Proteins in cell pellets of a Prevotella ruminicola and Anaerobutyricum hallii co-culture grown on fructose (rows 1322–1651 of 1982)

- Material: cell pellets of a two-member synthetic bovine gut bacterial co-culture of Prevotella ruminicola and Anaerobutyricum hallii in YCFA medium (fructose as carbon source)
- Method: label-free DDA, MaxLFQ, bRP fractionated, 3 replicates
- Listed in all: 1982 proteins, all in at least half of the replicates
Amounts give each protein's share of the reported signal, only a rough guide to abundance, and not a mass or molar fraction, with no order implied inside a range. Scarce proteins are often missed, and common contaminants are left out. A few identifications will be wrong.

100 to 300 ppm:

| gene or accession | protein | matched species |
| --- | --- | --- |
| AVO74180.1 | HPr family phosphocarrier protein | Megasphaera elsdenii |
| AVO74243.1 | dinitrogenase iron-molybdenum cofactor biosynthesis protein | Megasphaera elsdenii |
| WP_005346363.1 | ACT domain-containing protein |  |
| WP_005350182.1 | 50S ribosomal protein L35 |  |
| WP_013063024.1 | rRNA maturation RNase YbeY |  |
| WP_013063107.1 | N-acetylmuramoyl-L-alanine amidase | Prevotella ruminicola |
| WP_013063168.1 | gliding motility protein GldN | Prevotella ruminicola |
| WP_013063345.1 | MerR family transcriptional regulator |  |
| WP_013063406.1 | alpha-N-acetylglucosaminidase | Prevotella ruminicola |
| WP_013063527.1 | adenine phosphoribosyltransferase |  |
| WP_013063629.1 | diaminopimelate decarboxylase | Prevotella ruminicola |
| WP_013063649.1 | hypothetical protein | Prevotella ruminicola |
| WP_013063651.1 | NAD(+) diphosphatase | Prevotella ruminicola |
| WP_013063701.1 | phosphotransferase | Prevotella ruminicola |
| WP_013063768.1 | HAMP domain-containing histidine kinase | Prevotella ruminicola |
| WP_013063905.1 | peptidylprolyl isomerase | Prevotella ruminicola |
| WP_013064005.1 | 1-deoxy-D-xylulose-5-phosphate synthase | Prevotella ruminicola |
| WP_013064067.1 | hypothetical protein |  |
| WP_013064085.1 | ROK family protein |  |
| WP_013064251.1 | Gfo/Idh/MocA family oxidoreductase |  |
| WP_013064292.1 | aspartate--ammonia ligase | Prevotella ruminicola |
| WP_013064465.1 | sodium/solute symporter |  |
| WP_013064466.1 | hypothetical protein | Prevotella ruminicola |
| WP_013064746.1 | 23S rRNA (uracil(1939)-C(5))-methyltransferase RlmD | Prevotella ruminicola |
| WP_013064909.1 | alpha-glucuronidase | Prevotella ruminicola |
| WP_013064953.1 | peptide MFS transporter | Prevotella ruminicola |
| WP_013064973.1 | hypothetical protein |  |
| WP_013065014.1 | esterase | Prevotella ruminicola |
| WP_013065640.1 | 1-(5-phosphoribosyl)-5-[(5-phosphoribosylamino)methylideneamino]imidazole-4-carboxamide isomerase | Prevotella ruminicola |
| WP_013065741.1 | hypothetical protein | Prevotella ruminicola |
| WP_021907103.1 | dihydroorotase | Anaerobutyricum hallii |
| WP_021907743.1 | hypothetical protein |  |
| WP_041385657.1 | family 10 glycosylhydrolase | Prevotella ruminicola |
| WP_041385874.1 | RluA family pseudouridine synthase |  |
| WP_041385912.1 | PorT family protein | Prevotella ruminicola |
| WP_041385990.1 | DUF3298 domain-containing protein | Prevotella ruminicola |
| WP_041386306.1 | LruC domain-containing protein | Prevotella ruminicola |
| WP_041386364.1 | hypothetical protein | Prevotella ruminicola |
| WP_041386435.1 | tRNA (N6-isopentenyl adenosine(37)-C2)-methylthiotransferase MiaB | Prevotella ruminicola |
| WP_055297959.1 | PH domain-containing protein | Anaerobutyricum hallii |
| WP_055299508.1 | CdaR family transcriptional regulator | Anaerobutyricum hallii |
| WP_096238843.1 | DNA topoisomerase (ATP-hydrolyzing) subunit B | Anaerobutyricum hallii |
| WP_096239176.1 | AAA family ATPase | Anaerobutyricum hallii |
| WP_096239218.1 | FAD-dependent oxidoreductase |  |
| WP_096239364.1 | ATP-dependent Clp protease ATP-binding subunit ClpX | Anaerobutyricum hallii |
| WP_096239449.1 | acetyl-CoA carboxylase carboxyltransferase subunit beta |  |
| WP_096239577.1 | indolepyruvate oxidoreductase subunit beta | Anaerobutyricum hallii |
| WP_096239737.1 | DAK2 domain-containing protein | Anaerobutyricum hallii |
| WP_096239898.1 | GTP-sensing pleiotropic transcriptional regulator CodY |  |
| WP_096240874.1 | RNA-binding transcriptional accessory protein | Anaerobutyricum hallii |
| WP_096241254.1 | formate C-acetyltransferase | Anaerobutyricum hallii |
| WP_096241330.1 | phenylacetate--CoA ligase family protein |  |

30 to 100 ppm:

| gene or accession | protein name | matched species |
| --- | --- | --- |
| AVO73480.1 | translational GTPase TypA | Megasphaera elsdenii |
| AVO73554.1 | cold shock domain-containing protein | Megasphaera elsdenii |
| AVO74074.1 | 50S ribosomal protein L7/L12 | Megasphaera elsdenii |
| AVO74076.1 | 50S ribosomal protein L1 | Megasphaera elsdenii |
| AVO74290.1 | hydroxylamine reductase | Megasphaera elsdenii |
| AVO74413.1 | DNA-directed RNA polymerase subunit beta' | Megasphaera elsdenii |
| AVO74422.1 | 50S ribosomal protein L3 | Megasphaera elsdenii |
| AVO74438.1 | 50S ribosomal protein L18 | Megasphaera elsdenii |
| AVO74656.1 | acetyl-CoA C-acetyltransferase | Megasphaera elsdenii |
| AVO74932.1 | 3-methyl-2-oxobutanoate hydroxymethyltransferase | Megasphaera elsdenii |
| AVO74968.1 | acyl-CoA dehydrogenase, short-chain specific | Megasphaera elsdenii |
| AVO75200.1 | 50S ribosomal protein L19 | Megasphaera elsdenii |
| CS3B02G062900.1.cds1 |  |  |
| CS7B02G148000.1 |  |  |
| SHI15944.1 | chaperonin GroEL | Butyrivibrio fibrisolvens |
| SHI72300.1 | electron transfer flavoprotein beta subunit | Butyrivibrio fibrisolvens |
| WP_005347646.1 | acetolactate synthase small subunit |  |
| WP_005360232.1 | GTP pyrophosphokinase family protein |  |
| WP_013062991.1 | YihA family ribosome biogenesis GTP-binding protein |  |
| WP_013062995.1 | NAD(+) synthase | Prevotella ruminicola |
| WP_013063018.1 | NAD(P)H-dependent oxidoreductase | Prevotella ruminicola |
| WP_013063025.1 | HEPN domain-containing protein |  |
| WP_013063045.1 | DNA mismatch repair endonuclease MutL | Prevotella ruminicola |
| WP_013063049.1 | pyrroline-5-carboxylate reductase | Prevotella ruminicola |
| WP_013063050.1 | outer membrane protein assembly factor BamD |  |
| WP_013063060.1 | mannose-1-phosphate guanylyltransferase | Prevotella ruminicola |
| WP_013063073.1 | 2-isopropylmalate synthase |  |
| WP_013063074.1 | Fe-S cluster assembly protein SufB |  |
| WP_013063077.1 | LPS-assembly protein LptD | Prevotella ruminicola |
| WP_013063080.1 | hypothetical protein | Prevotella ruminicola |
| WP_013063096.1 | TonB-dependent receptor | Prevotella ruminicola |
| WP_013063137.1 | dihydroorotase | Prevotella ruminicola |
| WP_013063146.1 | gliding motility protein GldM | Prevotella ruminicola |
| WP_013063148.1 | DNA topoisomerase III | Prevotella ruminicola |
| WP_013063149.1 | RagB/SusD family nutrient uptake outer membrane protein | Prevotella ruminicola |
| WP_013063158.1 | outer membrane beta-barrel protein | Prevotella ruminicola |
| WP_013063209.1 | U32 family peptidase | Prevotella ruminicola |
| WP_013063213.1 | 2-succinyl-5-enolpyruvyl-6-hydroxy-3-cyclohexene-1-carboxylic-acid synthase | Prevotella ruminicola |
| WP_013063223.1 | transcription-repair coupling factor | Prevotella ruminicola |
| WP_013063284.1 | 16S rRNA (guanine(527)-N(7))-methyltransferase RsmG |  |
| WP_013063305.1 | helix-turn-helix transcriptional regulator | Prevotella ruminicola |
| WP_013063306.1 | diaminopimelate epimerase | Prevotella ruminicola |
| WP_013063322.1 | M28 family peptidase | Prevotella ruminicola |
| WP_013063353.1 | 3-isopropylmalate dehydratase large subunit | Prevotella ruminicola |
| WP_013063374.1 | tetratricopeptide repeat protein | Prevotella ruminicola |
| WP_013063407.1 | DUF4230 domain-containing protein | Prevotella ruminicola |
| WP_013063410.1 | NAD(P)-dependent oxidoreductase |  |
| WP_013063411.1 | NADH-quinone oxidoreductase subunit L |  |
| WP_013063425.1 | glycoside hydrolase family 2 protein | Prevotella ruminicola |
| WP_013063445.1 | homoserine O-succinyltransferase |  |
| WP_013063454.1 | transporter substrate-binding domain-containing protein | Prevotella ruminicola |
| WP_013063505.1 | HAD family hydrolase | Prevotella ruminicola |
| WP_013063515.1 | thymidylate synthase |  |
| WP_013063524.1 | prephenate dehydrogenase |  |
| WP_013063660.1 | energy-dependent translational throttle protein EttA | Prevotella ruminicola |
| WP_013063669.1 | redoxin domain-containing protein | Prevotella ruminicola |
| WP_013063694.1 | DNA mismatch repair protein MutS | Prevotella ruminicola |
| WP_013063699.1 | Holliday junction branch migration protein RuvA | Prevotella ruminicola |
| WP_013063700.1 | RagB/SusD family nutrient uptake outer membrane protein |  |
| WP_013063702.1 | HindVP family restriction endonuclease | Prevotella ruminicola |
| WP_013063704.1 | glycoside hydrolase family 125 protein | Prevotella ruminicola |
| WP_013063714.1 | pyridoxamine 5'-phosphate oxidase family protein | Prevotella ruminicola |
| WP_013063720.1 | 3-deoxy-D-manno-octulosonate 8-phosphate phosphatase |  |
| WP_013063744.1 | TonB-dependent receptor | Prevotella ruminicola |
| WP_013063784.1 | ATP-binding protein |  |
| WP_013063791.1 | 5-formyltetrahydrofolate cyclo-ligase |  |
| WP_013063824.1 | glycoside hydrolase family 92 protein | Prevotella ruminicola |
| WP_013063833.1 | YggS family pyridoxal phosphate-dependent enzyme | Prevotella ruminicola |
| WP_013063843.1 | hypothetical protein | Prevotella ruminicola |
| WP_013063871.1 | hypothetical protein |  |
| WP_013063884.1 | riboflavin synthase |  |
| WP_013063891.1 | hypothetical protein | Prevotella ruminicola |
| WP_013063916.1 | ABC transporter substrate-binding protein | Prevotella ruminicola |
| WP_013063925.1 | HU family DNA-binding protein | Prevotella ruminicola |
| WP_013063941.1 | DUF2207 domain-containing protein | Prevotella ruminicola |
| WP_013063966.1 | family 35 glycosyl hydrolase | Prevotella ruminicola |
| WP_013063974.1 | cytidylate kinase-like family protein |  |
| WP_013063991.1 | chorismate-binding protein | Prevotella ruminicola |
| WP_013064006.1 | NUDIX hydrolase |  |
| WP_013064063.1 | lipoate--protein ligase family protein |  |
| WP_013064098.1 | RagB/SusD family nutrient uptake outer membrane protein |  |
| WP_013064131.1 | DUF3078 domain-containing protein | Prevotella ruminicola |
| WP_013064168.1 | endopeptidase La | Prevotella ruminicola |
| WP_013064179.1 | glycosyltransferase family 2 protein | Prevotella ruminicola |
| WP_013064180.1 | tRNA pseudouridine(38-40) synthase TruA | Prevotella ruminicola |
| WP_013064205.1 | CoA ligase | Prevotella ruminicola |
| WP_013064213.1 | chain length determinant family protein | Prevotella ruminicola |
| WP_013064214.1 | GH3 auxin-responsive promoter family protein | Prevotella ruminicola |
| WP_013064231.1 | glycosyltransferase family 2 protein |  |
| WP_013064242.1 | 5'-nucleotidase C-terminal domain-containing protein | Prevotella ruminicola |
| WP_013064263.1 | N-6 DNA methylase | Prevotella ruminicola |
| WP_013064275.1 | DnaJ domain-containing protein | Prevotella ruminicola |
| WP_013064304.1 | bifunctional diaminohydroxyphosphoribosylaminopyrimidine deaminase/5-amino-6-(5-phosphoribosylamino)uracil reductase RibD |  |
| WP_013064328.1 | hypothetical protein | Prevotella ruminicola |
| WP_013064354.1 | hybrid sensor histidine kinase/response regulator | Prevotella ruminicola |
| WP_013064359.1 | glycosyl hydrolase | Prevotella ruminicola |
| WP_013064383.1 | VWA domain-containing protein | Prevotella ruminicola |
| WP_013064400.1 | porin | Prevotella ruminicola |
| WP_013064416.1 | ParA family protein | Prevotella ruminicola |
| WP_013064426.1 | threonylcarbamoyl-AMP synthase | Prevotella ruminicola |
| WP_013064437.1 | long-chain fatty acid--CoA ligase | Prevotella ruminicola |
| WP_013064456.1 | glutathione peroxidase |  |
| WP_013064463.1 | ATP-dependent chaperone ClpB | Prevotella ruminicola |
| WP_013064472.1 | beta-glucosidase BglX |  |
| WP_013064507.1 | DNA repair protein RecN | Prevotella ruminicola |
| WP_013064523.1 | phosphate-binding protein | Prevotella ruminicola |
| WP_013064566.1 | glycoside hydrolase | Prevotella ruminicola |
| WP_013064568.1 | porin family protein | Prevotella ruminicola |
| WP_013064572.1 | uracil-DNA glycosylase | Prevotella ruminicola |
| WP_013064578.1 | cytidylate kinase-like family protein |  |
| WP_013064588.1 | SusC/RagA family TonB-linked outer membrane protein |  |
| WP_013064596.1 | UDP-N-acetylmuramate dehydrogenase | Prevotella ruminicola |
| WP_013064621.1 | ABC transporter ATP-binding protein |  |
| WP_013064625.1 | elongation factor 4 |  |
| WP_013064638.1 | hypothetical protein | Prevotella ruminicola |
| WP_013064704.1 | D-alanyl-D-alanine carboxypeptidase/D-alanyl-D-alanine-endopeptidase | Prevotella ruminicola |
| WP_013064711.1 | 4-(cytidine 5'-diphospho)-2-C-methyl-D-erythritol kinase | Prevotella ruminicola |
| WP_013064720.1 | butyrate kinase |  |
| WP_013064723.1 | replication-associated recombination protein A |  |
| WP_013064749.1 | alpha-L-fucosidase | Prevotella ruminicola |
| WP_013064753.1 | TIGR00730 family Rossman fold protein |  |
| WP_013064763.1 | exopolysaccharide biosynthesis polyprenyl glycosylphosphotransferase | Prevotella ruminicola |
| WP_013064778.1 | 5'/3'-nucleotidase SurE | Prevotella ruminicola |
| WP_013064802.1 | ribosome small subunit-dependent GTPase A | Prevotella ruminicola |
| WP_013064810.1 | penicillin-binding protein 1A | Prevotella ruminicola |
| WP_013064898.1 | tetratricopeptide repeat protein |  |
| WP_013064907.1 | HAMP domain-containing histidine kinase | Prevotella ruminicola |
| WP_013064911.1 | DNA cytosine methyltransferase | Prevotella ruminicola |
| WP_013064913.1 | DNA primase | Prevotella ruminicola |
| WP_013064938.1 | pectinesterase |  |
| WP_013064941.1 | Gfo/Idh/MocA family oxidoreductase | Prevotella ruminicola |
| WP_013064947.1 | ATP-binding protein | Prevotella ruminicola |
| WP_013064952.1 | glycoside hydrolase | Prevotella ruminicola |
| WP_013064962.1 | hypothetical protein | Prevotella ruminicola |
| WP_013064968.1 |  |  |
| WP_013064970.1 | DNA polymerase III subunit alpha | Prevotella ruminicola |
| WP_013064975.1 | DNA gyrase/topoisomerase IV subunit A | Prevotella ruminicola |
| WP_013065026.1 | dephospho-CoA kinase | Prevotella ruminicola |
| WP_013065044.1 | NADH dehydrogenase subunit J |  |
| WP_013065066.1 | threonine aldolase | Prevotella ruminicola |
| WP_013065068.1 | RagB/SusD family nutrient uptake outer membrane protein | Prevotella ruminicola |
| WP_013065117.1 | GLPGLI family protein | Prevotella ruminicola |
| WP_013065118.1 | 30S ribosomal protein S12 methylthiotransferase RimO | Prevotella ruminicola |
| WP_013065129.1 | ATP-binding cassette domain-containing protein | Prevotella ruminicola |
| WP_013065131.1 | TetR/AcrR family transcriptional regulator |  |
| WP_013065249.1 | hypothetical protein | Prevotella ruminicola |
| WP_013065312.1 | efflux RND transporter periplasmic adaptor subunit | Prevotella ruminicola |
| WP_013065333.1 | 30S ribosomal protein S20 |  |
| WP_013065357.1 | LPS biosynthesis protein | Prevotella ruminicola |
| WP_013065378.1 | bifunctional aspartate kinase/homoserine dehydrogenase I | Prevotella ruminicola |
| WP_013065386.1 | family 43 glycosylhydrolase | Prevotella ruminicola |
| WP_013065401.1 | glycoside hydrolase family 5 protein | Prevotella ruminicola |
| WP_013065411.1 | Trk system potassium transporter TrkA | Prevotella ruminicola |
| WP_013065449.1 | FAD-dependent oxidoreductase | Prevotella ruminicola |
| WP_013065454.1 | RecX family transcriptional regulator | Prevotella ruminicola |
| WP_013065476.1 | 30S ribosomal protein S19 |  |
| WP_013065480.1 | phosphatidylinositol-4-phosphate 5-kinase |  |
| WP_013065495.1 | methionyl-tRNA formyltransferase | Prevotella ruminicola |
| WP_013065535.1 | hypothetical protein | Prevotella ruminicola |
| WP_013065545.1 | helix-turn-helix domain-containing protein | Prevotella ruminicola |
| WP_013065562.1 | recombination protein RecR |  |
| WP_013065569.1 | glyceraldehyde 3-phosphate reductase | Prevotella ruminicola |
| WP_013065582.1 | NgoPII family restriction endonuclease | Prevotella ruminicola |
| WP_013065629.1 | NADPH-dependent oxidoreductase | Prevotella ruminicola |
| WP_013065635.1 | rhamnulokinase | Prevotella ruminicola |
| WP_013065642.1 | D-xylose transporter XylE |  |
| WP_013065669.1 | RNA-binding transcriptional accessory protein | Prevotella ruminicola |
| WP_013065695.1 | alpha-xylosidase | Prevotella ruminicola |
| WP_013065736.1 | electron transport complex subunit RsxC | Prevotella ruminicola |
| WP_013065744.1 | arabinogalactan endo-1,4-beta-galactosidase | Prevotella ruminicola |
| WP_014015309.1 | acetyl-CoA hydrolase/transferase family protein | Megasphaera elsdenii |
| WP_014016799.1 | class II fructose-1,6-bisphosphate aldolase |  |
| WP_021906745.1 | tryptophan--tRNA ligase |  |
| WP_021906982.1 | undecaprenyldiphospho-muramoylpentapeptide beta-N-acetylglucosaminyltransferase |  |
| WP_021907071.1 | cob(I)yrinic acid a,c-diamide adenosyltransferase |  |
| WP_021907075.1 | hypothetical protein |  |
| WP_021907130.1 | septum site-determining protein MinD |  |
| WP_021907173.1 | cytidylate kinase-like family protein |  |
| WP_021907206.1 | ribonuclease Y |  |
| WP_021907315.1 | LysR family transcriptional regulator |  |
| WP_021907350.1 | Asp23/Gls24 family envelope stress response protein |  |
| WP_021907492.1 | PadR family transcriptional regulator |  |
| WP_021907702.1 | Fe-S cluster assembly scaffold protein NifU |  |
| WP_021907988.1 | cell division protein FtsZ |  |
| WP_021908254.1 | NAD(P)H-dependent oxidoreductase subunit E | Anaerobutyricum hallii |
| WP_028912316.1 | cupin domain-containing protein |  |
| WP_033150144.1 | biopolymer transporter ExbD |  |
| WP_033150429.1 | helix-turn-helix transcriptional regulator |  |
| WP_033150909.1 | hypothetical protein |  |
| WP_041385465.1 | bifunctional (p)ppGpp synthetase/guanosine-3',5'-bis(diphosphate) 3'-pyrophosphohydrolase | Prevotella ruminicola |
| WP_041385471.1 | transporter substrate-binding domain-containing protein | Prevotella ruminicola |
| WP_041385479.1 | capsular polysaccharide biosynthesis protein CapF | Prevotella ruminicola |
| WP_041385496.1 | S8 family serine peptidase | Prevotella ruminicola |
| WP_041385522.1 | hypothetical protein | Prevotella ruminicola |
| WP_041385524.1 | hypothetical protein | Prevotella ruminicola |
| WP_041385551.1 | hypothetical protein | Prevotella ruminicola |
| WP_041385677.1 | class I SAM-dependent rRNA methyltransferase |  |
| WP_041385966.1 | response regulator | Prevotella ruminicola |
| WP_041386128.1 | sensor histidine kinase |  |
| WP_041386181.1 | hypothetical protein | Prevotella ruminicola |
| WP_041386318.1 | TonB-dependent receptor | Prevotella ruminicola |
| WP_041386340.1 | SpoIIE family protein phosphatase | Prevotella ruminicola |
| WP_041386363.1 | type I pullulanase | Prevotella ruminicola |
| WP_041386365.1 | transporter substrate-binding domain-containing protein | Prevotella ruminicola |
| WP_041386419.1 | hypothetical protein | Prevotella ruminicola |
| WP_041386582.1 | tRNA (N(6)-L-threonylcarbamoyladenosine(37)-C(2))-methylthiotransferase MtaB |  |
| WP_041386789.1 | glycosyl hydrolase | Prevotella ruminicola |
| WP_041386817.1 | aminopeptidase P family protein | Prevotella ruminicola |
| WP_041386912.1 | RagB/SusD family nutrient uptake outer membrane protein | Prevotella ruminicola |
| WP_049769176.1 | serine/threonine-protein phosphatase | Prevotella ruminicola |
| WP_049769185.1 | AhpC/TSA family protein | Prevotella ruminicola |
| WP_074683661.1 | hypothetical protein | Prevotella ruminicola |
| WP_074683902.1 | hypothetical protein | Prevotella ruminicola |
| WP_074684058.1 | FHA domain-containing protein |  |
| WP_080517174.1 | glycosyltransferase family 2 protein | Prevotella ruminicola |
| WP_080517179.1 | LicD family protein | Prevotella ruminicola |
| WP_080517204.1 | family 43 glycosylhydrolase | Prevotella ruminicola |
| WP_080517209.1 | pyridoxamine 5'-phosphate oxidase family protein | Prevotella ruminicola |
| WP_096238844.1 | DNA gyrase subunit A | Anaerobutyricum hallii |
| WP_096238977.1 | precorrin-4 C(11)-methyltransferase | Anaerobutyricum hallii |
| WP_096238978.1 | precorrin-3B C(17)-methyltransferase |  |
| WP_096239076.1 | 3-methyl-2-oxobutanoate hydroxymethyltransferase | Anaerobutyricum hallii |
| WP_096239078.1 | bifunctional phosphopantothenoylcysteine decarboxylase/phosphopantothenate--cysteine ligase CoaBC | Anaerobutyricum hallii |
| WP_096239093.1 | FAD-dependent oxidoreductase | Anaerobutyricum hallii |
| WP_096239100.1 | glycogen synthase GlgA | Anaerobutyricum hallii |
| WP_096239106.1 | TPM domain-containing protein | Anaerobutyricum hallii |
| WP_096239114.1 | glycosyltransferase |  |
| WP_096239220.1 | MFS transporter |  |
| WP_096239263.1 | hydrogenase expression/formation protein HypE | Anaerobutyricum hallii |
| WP_096239280.1 | guanylate kinase | Anaerobutyricum hallii |
| WP_096239286.1 | Stk1 family PASTA domain-containing Ser/Thr kinase | Anaerobutyricum hallii |
| WP_096239335.1 | hypothetical protein | Anaerobutyricum hallii |
| WP_096239356.1 | NAD(P)/FAD-dependent oxidoreductase | Anaerobutyricum hallii |
| WP_096239366.1 | transcription termination factor Rho |  |
| WP_096239412.1 | DNA helicase PcrA | Anaerobutyricum hallii |
| WP_096239458.1 | pyridoxal phosphate-dependent aminotransferase |  |
| WP_096239460.1 | flavin reductase |  |
| WP_096239491.1 | 1-deoxy-D-xylulose-5-phosphate reductoisomerase | Anaerobutyricum hallii |
| WP_096239869.1 | LCP family protein | Anaerobutyricum hallii |
| WP_096240228.1 | UDP-N-acetylglucosamine pyrophosphorylase | Anaerobutyricum hallii |
| WP_096240239.1 | 30S ribosomal protein S12 methylthiotransferase RimO | Anaerobutyricum hallii |
| WP_096240330.1 | 2-isopropylmalate synthase | Anaerobutyricum hallii |
| WP_096240357.1 | flavodoxin family protein |  |
| WP_096240428.1 | acetylglutamate kinase |  |
| WP_096240445.1 | amino acid ABC transporter ATP-binding protein | Anaerobutyricum hallii |
| WP_096240564.1 | U32 family peptidase | Anaerobutyricum hallii |
| WP_096240833.1 | anaerobic carbon-monoxide dehydrogenase catalytic subunit | Anaerobutyricum hallii |
| WP_096240867.1 | ATP-dependent Clp protease ATP-binding subunit ClpX | Anaerobutyricum hallii |
| WP_096240931.1 | GatB/YqeY domain-containing protein | Anaerobutyricum hallii |
| WP_096241018.1 | molecular chaperone HtpG | Anaerobutyricum hallii |
| WP_096241094.1 | hypothetical protein | Anaerobutyricum hallii |
| WP_096241100.1 | thioredoxin-disulfide reductase |  |
| WP_096241102.1 | FAD-dependent oxidoreductase | Anaerobutyricum hallii |
| WP_096241124.1 | preprotein translocase subunit SecY |  |
| WP_096241159.1 | uracil phosphoribosyltransferase | Anaerobutyricum hallii |
| WP_096241167.1 | TrpB-like pyridoxal phosphate-dependent enzyme | Anaerobutyricum hallii |
| WP_096241244.1 | UDP-galactopyranose mutase | Anaerobutyricum hallii |
| WP_096241308.1 | isoleucine--tRNA ligase | Anaerobutyricum hallii |
| WP_096241310.1 | nicotinate phosphoribosyltransferase | Anaerobutyricum hallii |
| WP_096241324.1 | ABC transporter substrate-binding protein |  |
| WP_096241391.1 | ATP synthase F1 subunit epsilon | Anaerobutyricum hallii |
| WP_096241392.1 | ATP synthase F1 subunit gamma | Anaerobutyricum hallii |
| WP_096241406.1 | 4-alpha-glucanotransferase | Anaerobutyricum hallii |
| WP_096241407.1 | 1-acyl-sn-glycerol-3-phosphate acyltransferase | Anaerobutyricum hallii |
| WP_096241550.1 | 2-isopropylmalate synthase |  |
| WP_096241569.1 | threonine ammonia-lyase | Anaerobutyricum hallii |
| WP_143040058.1 | alpha/beta hydrolase | Prevotella ruminicola |
| WP_143040066.1 | TonB-dependent receptor | Prevotella ruminicola |
| WP_143040067.1 | carbohydrate esterase | Prevotella ruminicola |
| WP_143040069.1 | hypothetical protein | Prevotella ruminicola |
| WP_143040076.1 | hypothetical protein | Prevotella ruminicola |
| WP_143040127.1 | beta-glucosidase | Prevotella ruminicola |
| WP_143040138.1 | acyltransferase | Prevotella ruminicola |
| WP_143040163.1 | LysM peptidoglycan-binding domain-containing protein |  |
| WP_157908544.1 | biotin/lipoyl-binding protein | Anaerobutyricum hallii |
| WP_157908600.1 | PHP domain-containing protein | Anaerobutyricum hallii |
| xyl3A | Xylan 1,4-beta-xylosidase | Xylanibacter ruminicola |
| xyn10D-fae1A | Endo-1,4-beta-xylanase/feruloyl esterase | Xylanibacter ruminicola |